## Metabolites identified in Burkholderia dolosa AU0645 cultures in LB

Burkholderia dolosa is a Burkholderia cepacia complex species linked to outbreaks with poor outcomes in cystic fibrosis clinics. The clinical strain AU0645 was grown in LB broth, some cultures with the antibiotic trimethoprim, and metabolites were named by matching LC-MS/MS fragment spectra against libraries, pooling all conditions.

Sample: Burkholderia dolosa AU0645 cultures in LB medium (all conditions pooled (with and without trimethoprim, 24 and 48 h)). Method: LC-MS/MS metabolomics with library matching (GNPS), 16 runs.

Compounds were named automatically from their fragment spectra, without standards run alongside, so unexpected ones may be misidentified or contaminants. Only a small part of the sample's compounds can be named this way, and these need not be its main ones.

| Compound | Runs identified in |
| --- | --- |
| C10:0 N-Acyl tyrosine | 15/16 |
| Cyclo(Trp-Pro) | 7/16 |
| Lys-C8:0 | 7/16 |
| Phe-C8:0 | 4/16 |
| Tyr-C8:0 | 4/16 |
| Phe-C10:0 | 2/16 |

N-acyl amino acids dominate: decanoyl tyrosine together with octanoyl lysine, phenylalanine and tyrosine and decanoyl phenylalanine. These fatty acyl conjugates are a recurring feature of Burkholderia culture extracts.